Q8SD91 – PHIKZ071 in Pseudomonas phage phiKZ

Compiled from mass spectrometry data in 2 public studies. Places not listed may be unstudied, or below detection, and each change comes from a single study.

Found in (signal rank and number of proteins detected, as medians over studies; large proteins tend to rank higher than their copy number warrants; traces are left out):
• cultured cells (Pseudomonas aeruginosa with Pseudomonas phage phiKZ) — rank 580 of 3000 (2 studies, 260 to 910)
• cultured cells — rank 1900 of 3300 (1 study)

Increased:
• phiKZ infection (5 min) vs uninfected, without Juk [Pseudomonas aeruginosa cells grown in culture]: 4.5× (n=3)

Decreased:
• Juk-expressing vs Juk-lacking cells, both infected with phiKZ for 5 min [Pseudomonas aeruginosa cells grown in culture]: 3.5× (n=3)